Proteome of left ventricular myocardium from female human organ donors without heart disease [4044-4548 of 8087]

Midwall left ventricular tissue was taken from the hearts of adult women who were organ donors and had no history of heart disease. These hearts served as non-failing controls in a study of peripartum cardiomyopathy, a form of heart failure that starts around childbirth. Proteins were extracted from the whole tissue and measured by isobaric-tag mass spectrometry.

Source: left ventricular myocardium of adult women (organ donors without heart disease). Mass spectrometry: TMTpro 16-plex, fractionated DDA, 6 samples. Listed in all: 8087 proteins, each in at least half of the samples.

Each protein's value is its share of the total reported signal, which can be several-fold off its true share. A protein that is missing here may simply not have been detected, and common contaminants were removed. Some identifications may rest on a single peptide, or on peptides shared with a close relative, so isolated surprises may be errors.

Rank,Symbol,Protein,Abundance (ppm)
4044,CNRIP1,CB1 cannabinoid receptor-interacting protein 1,16
4045,ZMAT2,Zinc finger matrin-type protein 2,16
4046,ALDH1L2,Mitochondrial 10-formyltetrahydrofolate dehydrogenase,16
4047,PLA2G15,Lysosomal phospholipase A and acyltransferase,16
4048,WASHC2C,WASH complex subunit 2C,16
4049,LAMP2,Lysosome-associated membrane glycoprotein 2,16
4050,CTNND2,Catenin delta-2,16
4051,S100A12,Protein S100-A12,16
4052,PPP1R2,Protein phosphatase inhibitor 2,16
4053,CACNB2,Voltage-dependent L-type calcium channel subunit beta-2,16
4054,NOSTRIN,Nostrin,16
4055,SYVN1,E3 ubiquitin-protein ligase synoviolin,16
4056,OSGEPL1,"tRNA N6-adenosine threonylcarbamoyltransferase, mitochondrial",16
4057,GOSR1,Golgi SNAP receptor complex member 1,16
4058,NUDT14,Uridine diphosphate glucose pyrophosphatase NUDT14,16
4059,SMU1,WD40 repeat-containing protein SMU1,16
4060,NISCH,Nischarin,16
4061,DAP,Death-associated protein 1,16
4062,NOP2,28S rRNA (cytosine(4447)-C(5))-methyltransferase,16
4063,RBBP4,Histone-binding protein RBBP4,16
4064,MOB4,MOB-like protein phocein,16
4065,GPAA1,GPI-anchor transamidase component GPAA1,16
4066,PRPF31,U4/U6 small nuclear ribonucleoprotein Prp31,16
4067,FER1L6,Fer-1-like protein 6,15
4068,PLD1,Phospholipase D1,15
4069,IGFBP3,Insulin-like growth factor-binding protein 3,15
4070,CERS2,Ceramide synthase 2,15
4071,CLCN6,H(+)/Cl(-) exchange transporter 6,15
4072,SF3B4,Splicing factor 3B subunit 4,15
4073,PPP1R18,Phostensin,15
4074,ADCK1,AarF domain-containing protein kinase 1,15
4075,TRADD,Tumor necrosis factor receptor type 1-associated DEATH domain protein,15
4076,BAD,Bcl2-associated agonist of cell death,15
4077,CASP3,Caspase-3,15
4078,IRF2BP2,Interferon regulatory factor 2-binding protein 2,15
4079,CWC15,Spliceosome-associated protein CWC15 homolog,15
4080,FOLR2,Folate receptor beta,15
4081,TMEM9B,Transmembrane protein 9B,15
4082,PTPRK,Receptor-type tyrosine-protein phosphatase kappa,15
4083,F8,Coagulation factor VIII,15
4084,MIA2,Melanoma inhibitory activity protein 2,15
4085,SYMPK,Symplekin,15
4086,COMMD4,COMM domain-containing protein 4,15
4087,LSM12,Protein LSM12,15
4088,PPP3CB,Serine/threonine-protein phosphatase 2B catalytic subunit beta isoform,15
4089,ADPRH,ADP-ribosylhydrolase ARH1,15
4090,DMTN,Dematin,15
4091,PPP2CB,Serine/threonine-protein phosphatase 2A catalytic subunit beta isoform,15
4092,MCC,Colorectal mutant cancer protein,15
4093,TTC4,Tetratricopeptide repeat protein 4,15
4094,SLC4A1AP,Kanadaptin,15
4095,MPDU1,Mannose-P-dolichol utilization defect 1 protein,15
4096,XRN1,5'-3' exoribonuclease 1,15
4097,RBPMS2,RNA-binding protein with multiple splicing 2,15
4098,ADNP,Activity-dependent neuroprotector homeobox protein,15
4099,CFHR2,Complement factor H-related protein 2,15
4100,HGH1,Protein HGH1 homolog,15
4101,CAD,Multifunctional protein CAD,15
4102,MARK2,Serine/threonine-protein kinase MARK2,15
4103,PDZD2,PDZ domain-containing protein 2,15
4104,RIOK3,Serine/threonine-protein kinase RIO3,15
4105,ITGB3,Integrin beta-3,15
4106,SIN3A,Paired amphipathic helix protein Sin3a,15
4107,ERO1B,ERO1-like protein beta,15
4108,ASNS,Asparagine synthetase [glutamine-hydrolyzing],15
4109,DCLK1,Serine/threonine-protein kinase DCLK1,15
4110,PPP1R14B,Protein phosphatase 1 regulatory subunit 14B,15
4111,MYH16,Putative uncharacterized protein MYH16,15
4112,NUP88,Nuclear pore complex protein Nup88,15
4113,PNKD,Probable thioesterase PNKD,15
4114,COLEC12,Collectin-12,15
4115,RP2,Protein XRP2,15
4116,CACNA2D2,Voltage-dependent calcium channel subunit alpha-2/delta-2,15
4117,SH2D4B,SH2 domain-containing protein 4B,15
4118,RBM22,Pre-mRNA-splicing factor RBM22,15
4119,NCBP3,Nuclear cap-binding protein subunit 3,15
4120,IGHV4-28,Immunoglobulin heavy variable 4-28,15
4121,GABPA,GA-binding protein alpha chain,15
4122,CHCHD2,Coiled-coil-helix-coiled-coil-helix domain-containing protein 2,15
4123,SLFN5,Schlafen family member 5,15
4124,MYO9B,Unconventional myosin-IXb,15
4125,MAP4K4,Mitogen-activated protein kinase kinase kinase kinase 4,15
4126,AUP1,Lipid droplet-regulating VLDL assembly factor AUP1,15
4127,CSTF2,Cleavage stimulation factor subunit 2,15
4128,NOP58,Nucleolar protein 58,15
4129,DHX36,ATP-dependent DNA/RNA helicase DHX36,15
4130,IRF2BP1,Interferon regulatory factor 2-binding protein 1,15
4131,MTRF1,"Peptide chain release factor 1, mitochondrial",15
4132,PATJ,InaD-like protein,15
4133,DMAC2,Distal membrane-arm assembly complex protein 2,15
4134,IFIT1,Antiviral innate immune response effector IFIT1,15
4135,EXOSC6,Exosome complex component MTR3,15
4136,PLEKHA1,Pleckstrin homology domain-containing family A member 1,15
4137,S1PR1,Sphingosine 1-phosphate receptor 1,15
4138,GPRC5B,G-protein coupled receptor family C group 5 member B,15
4139,RAB23,Ras-related protein Rab-23,15
4140,PPWD1,Peptidylprolyl isomerase domain and WD repeat-containing protein 1,15
4141,LYN,Tyrosine-protein kinase Lyn,15
4142,NUDT1,Oxidized purine nucleoside triphosphate hydrolase,15
4143,PPP3CC,Serine/threonine-protein phosphatase 2B catalytic subunit gamma isoform,15
4144,NCBP2,Nuclear cap-binding protein subunit 2,15
4145,ZNF207,BUB3-interacting and GLEBS motif-containing protein ZNF207,15
4146,CASP1,Caspase-1,15
4147,TIMM17B,Mitochondrial import inner membrane translocase subunit Tim17-B,15
4148,EIF6,Eukaryotic translation initiation factor 6,15
4149,RPE,Ribulose-phosphate 3-epimerase,15
4150,IGFBP5,Insulin-like growth factor-binding protein 5,15
4151,ARMCX3,Armadillo repeat-containing X-linked protein 3,15
4152,ALKBH5,RNA demethylase ALKBH5,15
4153,RAB11FIP1,Rab11 family-interacting protein 1,15
4154,SERAC1,Protein SERAC1,15
4155,BTNL9,Butyrophilin-like protein 9,15
4156,R3HCC1,R3H and coiled-coil domain-containing protein 1,15
4157,GNAI3,Guanine nucleotide-binding protein G(i) subunit alpha-3,15
4158,TMF1,TATA element modulatory factor,14
4159,ARAP1,"Arf-GAP with Rho-GAP domain, ANK repeat and PH domain-containing protein 1",14
4160,CROCC,Rootletin,14
4161,CDK6,Cyclin-dependent kinase 6,14
4162,DIS3,Exosome complex exonuclease RRP44,14
4163,GTF3C1,General transcription factor 3C polypeptide 1,14
4164,PRXL2B,Prostamide/prostaglandin F synthase,14
4165,FIBP,Acidic fibroblast growth factor intracellular-binding protein,14
4166,LTN1,E3 ubiquitin-protein ligase listerin,14
4167,RETN,Resistin,14
4168,ALS2,Alsin,14
4169,ARL1,ADP-ribosylation factor-like protein 1,14
4170,H1-3,Histone H1.3,14
4171,PAWR,PRKC apoptosis WT1 regulator protein,14
4172,HEATR5B,HEAT repeat-containing protein 5B,14
4173,RRAGC,Ras-related GTP-binding protein C,14
4174,SIL1,Nucleotide exchange factor SIL1,14
4175,LYAR,Cell growth-regulating nucleolar protein,14
4176,PPP2R2D,Serine/threonine-protein phosphatase 2A 55 kDa regulatory subunit B delta isoform,14
4177,UHRF1BP1,,14
4178,SMARCB1,SWI/SNF-related matrix-associated actin-dependent regulator of chromatin subfamily B member 1,14
4179,DMAC1,Distal membrane-arm assembly complex protein 1,14
4180,CORO7,Coronin-7,14
4181,MVD,Diphosphomevalonate decarboxylase,14
4182,COX14,Cytochrome c oxidase assembly protein COX14,14
4183,PCMTD1,Protein-L-isoaspartate O-methyltransferase domain-containing protein 1,14
4184,KIF16B,Kinesin-like protein KIF16B,14
4185,CAPN7,Calpain-7,14
4186,RAB11B,Ras-related protein Rab-11B,14
4187,TNPO2,Transportin-2,14
4188,IMPACT,Protein IMPACT,14
4189,KCNN3,Small conductance calcium-activated potassium channel protein 3,14
4190,NFIB,Nuclear factor 1 B-type,14
4191,SEPHS1,"Selenide, water dikinase 1",14
4192,SUSD2,Sushi domain-containing protein 2,14
4193,TFIP11,Tuftelin-interacting protein 11,14
4194,SLC25A19,Mitochondrial thiamine pyrophosphate carrier,14
4195,ACOT8,Acyl-coenzyme A thioesterase 8,14
4196,SMG1,Serine/threonine-protein kinase SMG1,14
4197,DHRS1,Dehydrogenase/reductase SDR family member 1,14
4198,ASAP3,"Arf-GAP with SH3 domain, ANK repeat and PH domain-containing protein 3",14
4199,CFDP1,Craniofacial development protein 1,14
4200,GALK2,N-acetylgalactosamine kinase,14
4201,ERGIC2,Endoplasmic reticulum-Golgi intermediate compartment protein 2,14
4202,MT-ND4,NADH-ubiquinone oxidoreductase chain 4,14
4203,FERMT3,Fermitin family homolog 3,14
4204,SLC44A1,Choline transporter-like protein 1,14
4205,RBM12B,RNA-binding protein 12B,14
4206,MRM1,"rRNA methyltransferase 1, mitochondrial",14
4207,TXNIP,Thioredoxin-interacting protein,14
4208,RBM26,RNA-binding protein 26,14
4209,DDX21,Nucleolar RNA helicase 2,14
4210,FBN3,Fibrillin-3,14
4211,CHCHD10,"Coiled-coil-helix-coiled-coil-helix domain-containing protein 10, mitochondrial",14
4212,NUP188,Nucleoporin NUP188,14
4213,RDH11,Retinol dehydrogenase 11,14
4214,CAMP,Cathelicidin antimicrobial peptide,14
4215,NEB,Nebulin,14
4216,DNAJC10,DnaJ homolog subfamily C member 10,14
4217,TSC22D4,TSC22 domain family protein 4,14
4218,MAPK1IP1L,MAPK-interacting and spindle-stabilizing protein-like,14
4219,IGHV2-5,Immunoglobulin heavy variable 2-5,14
4220,CNOT3,CCR4-NOT transcription complex subunit 3,14
4221,POLDIP3,Polymerase delta-interacting protein 3,14
4222,CRELD2,Protein disulfide isomerase CRELD2,14
4223,NOLC1,Nucleolar and coiled-body phosphoprotein 1,14
4224,BOD1L1,Biorientation of chromosomes in cell division protein 1-like 1,14
4225,XPR1,Solute carrier family 53 member 1,14
4226,GNG10,Guanine nucleotide-binding protein G(I)/G(S)/G(O) subunit gamma-10,14
4227,NXF1,Nuclear RNA export factor 1,14
4228,GLIPR2,Golgi-associated plant pathogenesis-related protein 1,14
4229,SH3PXD2B,SH3 and PX domain-containing protein 2B,14
4230,ADAP1,Arf-GAP with dual PH domain-containing protein 1,14
4231,SH3PXD2A,SH3 and PX domain-containing protein 2A,14
4232,ST3GAL6,"Type 2 lactosamine alpha-2,3-sialyltransferase",14
4233,ASCC2,Activating signal cointegrator 1 complex subunit 2,14
4234,F11,Coagulation factor XI,14
4235,LARP6,La-related protein 6,14
4236,HEATR5A,HEAT repeat-containing protein 5A,14
4237,FAM120B,Constitutive coactivator of peroxisome proliferator-activated receptor gamma,14
4238,FEN1,Flap endonuclease 1,14
4239,SELENOO,"Protein adenylyltransferase SelO, mitochondrial",14
4240,SHANK3,SH3 and multiple ankyrin repeat domains protein 3,14
4241,KIAA0319L,Dyslexia-associated protein KIAA0319-like protein,14
4242,RNASE1,Ribonuclease pancreatic,14
4243,RAB2B,Ras-related protein Rab-2B,14
4244,TMEM126B,"Complex I assembly factor TMEM126B, mitochondrial",14
4245,FASTKD1,"FAST kinase domain-containing protein 1, mitochondrial",14
4246,CDKN2AIP,CDKN2A-interacting protein,14
4247,MXRA5,Matrix-remodeling-associated protein 5,14
4248,CD276,CD276 antigen,14
4249,PLCB4,"1-phosphatidylinositol 4,5-bisphosphate phosphodiesterase beta-4",14
4250,MAP4K3,Mitogen-activated protein kinase kinase kinase kinase 3,13
4251,CPNE2,Copine-2,13
4252,RAB33B,Ras-related protein Rab-33B,13
4253,FBXO30,F-box only protein 30,13
4254,BLOC1S2,Biogenesis of lysosome-related organelles complex 1 subunit 2,13
4255,TRMT11,tRNA (guanine(10)-N(2))-methyltransferase TRMT11,13
4256,RPL36AL,Ribosomal protein eL42-like,13
4257,SH3RF2,E3 ubiquitin-protein ligase SH3RF2,13
4258,PELO,Protein pelota homolog,13
4259,DDX28,Probable ATP-dependent RNA helicase DDX28,13
4260,ARFIP2,Arfaptin-2,13
4261,COG6,Conserved oligomeric Golgi complex subunit 6,13
4262,DHX38,Pre-mRNA-splicing factor ATP-dependent RNA helicase PRP16,13
4263,PSMB10,Proteasome subunit beta type-10,13
4264,RNF185,E3 ubiquitin-protein ligase RNF185,13
4265,SHARPIN,Sharpin,13
4266,TCEAL4,Transcription elongation factor A protein-like 4,13
4267,BRD4,Bromodomain-containing protein 4,13
4268,SHTN1,Shootin-1,13
4269,BTD,Biotinidase,13
4270,CPSF1,Cleavage and polyadenylation specificity factor subunit 1,13
4271,EFHD1,EF-hand domain-containing protein D1,13
4272,WDR47,WD repeat-containing protein 47,13
4273,RABAC1,Prenylated Rab acceptor protein 1,13
4274,UPRT,Uracil phosphoribosyltransferase homolog,13
4275,MELTF,Melanotransferrin,13
4276,SH3BGRL2,SH3 domain-binding glutamic acid-rich-like protein 2,13
4277,CDC42EP1,Cdc42 effector protein 1,13
4278,DTX3L,E3 ubiquitin-protein ligase DTX3L,13
4279,ABL1,Tyrosine-protein kinase ABL1,13
4280,TBL1XR1,F-box-like/WD repeat-containing protein TBL1XR1,13
4281,UBL7,Ubiquitin-like protein 7,13
4282,BSDC1,BSD domain-containing protein 1,13
4283,SLC12A2,Solute carrier family 12 member 2,13
4284,FLT1,Vascular endothelial growth factor receptor 1,13
4285,SPTLC2,Serine palmitoyltransferase 2,13
4286,GAP43,Neuromodulin,13
4287,TTC39A,Tetratricopeptide repeat protein 39A,13
4288,PRKAG1,5'-AMP-activated protein kinase subunit gamma-1,13
4289,PDE4D,"3',5'-cyclic-AMP phosphodiesterase 4D",13
4290,C4BPB,C4b-binding protein beta chain,13
4291,GMFG,Glia maturation factor gamma,13
4292,SDF4,45 kDa calcium-binding protein,13
4293,CDK16,Cyclin-dependent kinase 16,13
4294,IWS1,Protein IWS1 homolog,13
4295,TK2,"Thymidine kinase 2, mitochondrial",13
4296,LBR,Delta(14)-sterol reductase LBR,13
4297,BIN3,Bridging integrator 3,13
4298,CYFIP2,Cytoplasmic FMR1-interacting protein 2,13
4299,COPZ2,Coatomer subunit zeta-2,13
4300,GSTM1,Glutathione S-transferase Mu 1,13
4301,TRIR,Telomerase RNA component interacting RNase,13
4302,DNAAF5,Dynein axonemal assembly factor 5,13
4303,EIF2S3,Eukaryotic translation initiation factor 2 subunit 3,13
4304,TRIM26,Tripartite motif-containing protein 26,13
4305,KDM1A,Lysine-specific histone demethylase 1A,13
4306,EEF1A1,Elongation factor 1-alpha 1,13
4307,TDRKH,Tudor and KH domain-containing protein,13
4308,UNK,RING finger protein unkempt homolog,13
4309,WASL,Actin nucleation-promoting factor WASL,13
4310,USHBP1,Harmonin-binding protein USHBP1,13
4311,GID8,Glucose-induced degradation protein 8 homolog,13
4312,TENM2,Teneurin-2,13
4313,UROS,,13
4314,THG1L,Probable tRNA(His) guanylyltransferase,13
4315,NECAP1,Adaptin ear-binding coat-associated protein 1,13
4316,FER,Tyrosine-protein kinase Fer,13
4317,EBNA1BP2,Probable rRNA-processing protein EBP2,13
4318,AGPAT2,1-acyl-sn-glycerol-3-phosphate acyltransferase beta,13
4319,VPS37C,Vacuolar protein sorting-associated protein 37C,13
4320,CCSMST1,,13
4321,IVNS1ABP,Influenza virus NS1A-binding protein,13
4322,CYLD,Ubiquitin carboxyl-terminal hydrolase CYLD,13
4323,PTPRG,Receptor-type tyrosine-protein phosphatase gamma,13
4324,MRPS18C,Small ribosomal subunit protein bS18m,13
4325,PI16,Peptidase inhibitor 16,13
4326,CCPG1,Cell cycle progression protein 1,13
4327,PLEKHF2,Pleckstrin homology domain-containing family F member 2,13
4328,CHL1,Neural cell adhesion molecule L1-like protein,13
4329,ZFPL1,Zinc finger protein-like 1,13
4330,YTHDF2,YTH domain-containing family protein 2,13
4331,SDC2,Syndecan-2,13
4332,ATG9A,Autophagy-related protein 9A,13
4333,SEMA4B,Semaphorin-4B,13
4334,TRRAP,Transformation/transcription domain-associated protein,13
4335,MRTO4,mRNA turnover protein 4 homolog,13
4336,POLR1C,DNA-directed RNA polymerases I and III subunit RPAC1,13
4337,THOC2,THO complex subunit 2,13
4338,NCOR2,Nuclear receptor corepressor 2,13
4339,IRF3,Interferon regulatory factor 3,13
4340,CUL4B,Cullin-4B,13
4341,MX2,Interferon-induced GTP-binding protein Mx2,13
4342,MAP2K6,Dual specificity mitogen-activated protein kinase kinase 6,13
4343,CD82,CD82 antigen,13
4344,SPTLC1,Serine palmitoyltransferase 1,13
4345,SPG21,Maspardin,13
4346,AHCTF1,Protein ELYS,13
4347,LIG3,DNA ligase 3,13
4348,PEX3,Peroxisomal biogenesis factor 3,12
4349,PLXNB1,Plexin-B1,12
4350,DOCK6,Dedicator of cytokinesis protein 6,12
4351,STK25,Serine/threonine-protein kinase 25,12
4352,THOC7,THO complex subunit 7,12
4353,EXOSC5,Exosome complex component RRP46,12
4354,MOSPD2,Motile sperm domain-containing protein 2,12
4355,NT5C3B,7-methylguanosine phosphate-specific 5'-nucleotidase,12
4356,CHCHD1,Small ribosomal subunit protein mS37,12
4357,TUBB2A,Tubulin beta-2A chain,12
4358,FAM234A,Protein FAM234A,12
4359,TJAP1,Tight junction-associated protein 1,12
4360,ST3GAL1,"CMP-N-acetylneuraminate-beta-galactosamide-alpha-2,3-sialyltransferase 1",12
4361,NHSL1,NHS-like protein 1,12
4362,MINK1,Misshapen-like kinase 1,12
4363,EGFL7,Epidermal growth factor-like protein 7,12
4364,LSP1,Lymphocyte-specific protein 1,12
4365,ASB8,Ankyrin repeat and SOCS box protein 8,12
4366,COPS7B,COP9 signalosome complex subunit 7b,12
4367,STX17,Syntaxin-17,12
4368,GTPBP3,"5-taurinomethyluridine-[tRNA] synthase subunit GTPB3, mitochondrial",12
4369,BAIAP2,BAR/IMD domain-containing adapter protein 2,12
4370,NHP2,H/ACA ribonucleoprotein complex subunit 2,12
4371,MGP,Matrix Gla protein,12
4372,MCFD2,Multiple coagulation factor deficiency protein 2,12
4373,VPS26C,Vacuolar protein sorting-associated protein 26C,12
4374,DPP8,Dipeptidyl peptidase 8,12
4375,ENOSF1,Mitochondrial enolase superfamily member 1,12
4376,SSR3,Translocon-associated protein subunit gamma,12
4377,CNPY4,Protein canopy homolog 4,12
4378,PKIG,cAMP-dependent protein kinase inhibitor gamma,12
4379,PYCARD,Apoptosis-associated speck-like protein containing a CARD,12
4380,STK3,Serine/threonine-protein kinase 3,12
4381,MAST2,Microtubule-associated serine/threonine-protein kinase 2,12
4382,ADSS2,Adenylosuccinate synthetase isozyme 2,12
4383,AGTPBP1,Cytosolic carboxypeptidase 1,12
4384,TMEM182,Transmembrane protein 182,12
4385,FCER1G,High affinity immunoglobulin epsilon receptor subunit gamma,12
4386,CSTF3,Cleavage stimulation factor subunit 3,12
4387,RAB22A,Ras-related protein Rab-22A,12
4388,EXOSC7,Exosome complex component RRP42,12
4389,SRP19,Signal recognition particle 19 kDa protein,12
4390,MGMT,Methylated-DNA--protein-cysteine methyltransferase,12
4391,DOK7,Protein Dok-7,12
4392,PPP4R1,Serine/threonine-protein phosphatase 4 regulatory subunit 1,12
4393,UBE2A,Ubiquitin-conjugating enzyme E2 A,12
4394,SARM1,NAD(+) hydrolase SARM1,12
4395,LMBRD2,G-protein coupled receptor-associated protein LMBRD2,12
4396,SLC2A13,Proton myo-inositol cotransporter,12
4397,BIRC2,Baculoviral IAP repeat-containing protein 2,12
4398,DIP2A,Disco-interacting protein 2 homolog A,12
4399,HEG1,Protein HEG homolog 1,12
4400,CTSF,Cathepsin F,12
4401,UBE2D2,Ubiquitin-conjugating enzyme E2 D2,12
4402,PNPLA2,Patatin-like phospholipase domain-containing protein 2,12
4403,CUEDC1,CUE domain-containing protein 1,12
4404,PPHLN1,Periphilin-1,12
4405,RBFA,"Putative ribosome-binding factor A, mitochondrial",12
4406,CASP7,Caspase-7,12
4407,EMC3,ER membrane protein complex subunit 3,12
4408,SMIM26,Small integral membrane protein 26,12
4409,LPGAT1,Acyl-CoA:lysophosphatidylglycerol acyltransferase 1,12
4410,NGFR,Tumor necrosis factor receptor superfamily member 16,12
4411,C1orf21,Uncharacterized protein C1orf21,12
4412,PPBP,Platelet basic protein,12
4413,YY1,Transcriptional repressor protein YY1,12
4414,TRIM47,E3 ubiquitin-protein ligase TRIM47,12
4415,PNPLA4,Patatin-like phospholipase domain-containing protein 4,12
4416,ATG2B,Autophagy-related protein 2 homolog B,12
4417,INPP4A,Inositol polyphosphate-4-phosphatase type I A,12
4418,WDR7,WD repeat-containing protein 7,12
4419,AAR2,Protein AAR2 homolog,12
4420,RAMAC,RNA guanine-N7 methyltransferase activating subunit,12
4421,DTNB,Dystrobrevin beta,12
4422,MYCT1,Myc target protein 1,12
4423,STAT2,Signal transducer and activator of transcription 2,12
4424,RPS27,Small ribosomal subunit protein eS27,12
4425,CD300LG,CMRF35-like molecule 9,12
4426,WASHC2A,WASH complex subunit 2A,12
4427,TIAL1,Nucleolysin TIAR,12
4428,SMAP2,Stromal membrane-associated protein 2,12
4429,GALNT16,Polypeptide N-acetylgalactosaminyltransferase 16,12
4430,NMI,N-myc-interactor,12
4431,ADPGK,ADP-dependent glucokinase,12
4432,PTPRE,Receptor-type tyrosine-protein phosphatase epsilon,12
4433,XPOT,Exportin-T,12
4434,RAB1B,Ras-related protein Rab-1B,12
4435,TMEM33,Transmembrane protein 33,12
4436,CNOT2,CCR4-NOT transcription complex subunit 2,12
4437,UBQLN4,Ubiquilin-4,12
4438,VPS37B,Vacuolar protein sorting-associated protein 37B,12
4439,LPIN3,Phosphatidate phosphatase LPIN3,12
4440,C9orf78,Splicing factor C9orf78,12
4441,SARAF,Store-operated calcium entry-associated regulatory factor,12
4442,KPNA2,Importin subunit alpha-1,12
4443,CLPTM1L,Lipid scramblase CLPTM1L,12
4444,TAOK2,Serine/threonine-protein kinase TAO2,12
4445,UBE3B,Ubiquitin-protein ligase E3B,12
4446,HDDC3,"Guanosine-3',5'-bis(diphosphate) 3'-pyrophosphohydrolase MESH1",12
4447,GNL3,Guanine nucleotide-binding protein-like 3,12
4448,ALKBH4,Alpha-ketoglutarate-dependent dioxygenase alkB homolog 4,12
4449,GALNT17,Polypeptide N-acetylgalactosaminyltransferase 17,12
4450,CCDC8,Coiled-coil domain-containing protein 8,12
4451,IQCN,IQ domain-containing protein N,12
4452,PIK3R4,Phosphoinositide 3-kinase regulatory subunit 4,12
4453,DRAP1,Dr1-associated corepressor,12
4454,KCTD9,BTB/POZ domain-containing protein KCTD9,12
4455,CPSF3,Cleavage and polyadenylation specificity factor subunit 3,12
4456,OXNAD1,Oxidoreductase NAD-binding domain-containing protein 1,12
4457,DDX19B,ATP-dependent RNA helicase DDX19B,12
4458,CADPS,Calcium-dependent secretion activator 1,12
4459,MOCS3,Adenylyltransferase and sulfurtransferase MOCS3,12
4460,PTBP2,Polypyrimidine tract-binding protein 2,12
4461,CPEB4,Cytoplasmic polyadenylation element-binding protein 4,12
4462,FCHO2,F-BAR domain only protein 2,12
4463,NOA1,Nitric oxide-associated protein 1,12
4464,LARGE1,Xylosyl- and glucuronyltransferase LARGE1,12
4465,RABIF,Guanine nucleotide exchange factor MSS4,12
4466,CSNK2A1,Casein kinase II subunit alpha,12
4467,CHRM2,Muscarinic acetylcholine receptor M2,11
4468,ITM2B,Integral membrane protein 2B,11
4469,PIP5K1C,Phosphatidylinositol 4-phosphate 5-kinase type-1 gamma,11
4470,ABI3,ABI gene family member 3,11
4471,EIF4EBP2,Eukaryotic translation initiation factor 4E-binding protein 2,11
4472,WIPF2,WAS/WASL-interacting protein family member 2,11
4473,SELENOH,Selenoprotein H,11
4474,PIK3CB,"Phosphatidylinositol 4,5-bisphosphate 3-kinase catalytic subunit beta isoform",11
4475,THUMPD3,tRNA (guanine(6)-N(2))-methyltransferase THUMP3,11
4476,DEF6,Differentially expressed in FDCP 6 homolog,11
4477,GIMAP5,GTPase IMAP family member 5,11
4478,ACOT7,Cytosolic acyl coenzyme A thioester hydrolase,11
4479,FAU,Ubiquitin-like FUBI-ribosomal protein eS30 fusion protein,11
4480,SELENOS,Selenoprotein S,11
4481,ATP1B2,Sodium/potassium-transporting ATPase subunit beta-2,11
4482,ADAMTSL4,ADAMTS-like protein 4,11
4483,POLR2C,DNA-directed RNA polymerase II subunit RPB3,11
4484,UBR2,E3 ubiquitin-protein ligase UBR2,11
4485,SLFN11,Schlafen family member 11,11
4486,GGA2,ADP-ribosylation factor-binding protein GGA2,11
4487,MATN2,Matrilin-2,11
4488,PTPN21,Tyrosine-protein phosphatase non-receptor type 21,11
4489,PEX11B,Peroxisomal membrane protein 11B,11
4490,CSNK1D,Casein kinase I isoform delta,11
4491,EFR3A,Protein EFR3 homolog A,11
4492,AP4B1,AP-4 complex subunit beta-1,11
4493,RPRD1A,Regulation of nuclear pre-mRNA domain-containing protein 1A,11
4494,SMAD2,Mothers against decapentaplegic homolog 2,11
4495,RAP1GAP2,Rap1 GTPase-activating protein 2,11
4496,WRNIP1,ATPase WRNIP1,11
4497,AFAP1L1,Actin filament-associated protein 1-like 1,11
4498,INPP5D,"Phosphatidylinositol 3,4,5-trisphosphate 5-phosphatase 1",11
4499,PPP1R3D,Protein phosphatase 1 regulatory subunit 3D,11
4500,CFHR5,Complement factor H-related protein 5,11
4501,PLEKHA7,Pleckstrin homology domain-containing family A member 7,11
4502,VAMP3,Vesicle-associated membrane protein 3,11
4503,KNTC1,Kinetochore-associated protein 1,11
4504,JMJD6,Bifunctional arginine demethylase and lysyl-hydroxylase JMJD6,11
4505,RALGAPB,Ral GTPase-activating protein subunit beta,11
4506,USP19,Ubiquitin carboxyl-terminal hydrolase 19,11
4507,FIG4,Polyphosphoinositide phosphatase,11
4508,BAK1,Bcl-2 homologous antagonist/killer,11
4509,HSPA13,Heat shock 70 kDa protein 13,11
4510,YTHDC2,3'-5' RNA helicase YTHDC2,11
4511,HDAC6,Protein deacetylase HDAC6,11
4512,AGO3,Protein argonaute-3,11
4513,CREBBP,CREB-binding protein,11
4514,LAMTOR2,Ragulator complex protein LAMTOR2,11
4515,SNX15,Sorting nexin-15,11
4516,TBK1,Serine/threonine-protein kinase TBK1,11
4517,SRSF9,Serine/arginine-rich splicing factor 9,11
4518,CLIP2,CAP-Gly domain-containing linker protein 2,11
4519,EGFR,Epidermal growth factor receptor,11
4520,FBXO7,F-box only protein 7,11
4521,DDT,D-dopachrome decarboxylase,11
4522,GDAP1,Ganglioside-induced differentiation-associated protein 1,11
4523,IL6ST,Interleukin-6 receptor subunit beta,11
4524,DPY19L1,Protein C-mannosyl-transferase DPY19L1,11
4525,PARG,Poly(ADP-ribose) glycohydrolase,11
4526,RMC1,Regulator of MON1-CCZ1 complex,11
4527,PLEKHF1,Pleckstrin homology domain-containing family F member 1,11
4528,POGLUT1,Protein O-glucosyltransferase 1,11
4529,CPNE5,Copine-5,11
4530,MYH2,Myosin-2,11
4531,PROM1,Prominin-1,11
4532,TBCC,Tubulin-specific chaperone C,11
4533,AGPAT1,1-acyl-sn-glycerol-3-phosphate acyltransferase alpha,11
4534,BNIP3,BCL2/adenovirus E1B 19 kDa protein-interacting protein 3,11
4535,GPCPD1,Glycerophosphocholine phosphodiesterase GPCPD1,11
4536,TOMM40L,Mitochondrial import receptor subunit TOM40B,11
4537,RNF7,RING-box protein 2,11
4538,REEP3,Receptor expression-enhancing protein 3,11
4539,MT-ND3,NADH-ubiquinone oxidoreductase chain 3,11
4540,IGHV3-15,Immunoglobulin heavy variable 3-15,11
4541,NCBP1,Nuclear cap-binding protein subunit 1,11
4542,PGM2L1,"Glucose 1,6-bisphosphate synthase",11
4543,PAG1,Phosphoprotein associated with glycosphingolipid-enriched microdomains 1,11
4544,AURKAIP1,Small ribosomal subunit protein mS38,11
4545,PDZD8,PDZ domain-containing protein 8,11
4546,NKIRAS2,NF-kappa-B inhibitor-interacting Ras-like protein 2,11
4547,ERAP2,Endoplasmic reticulum aminopeptidase 2,11
4548,UNC119B,Protein unc-119 homolog B,11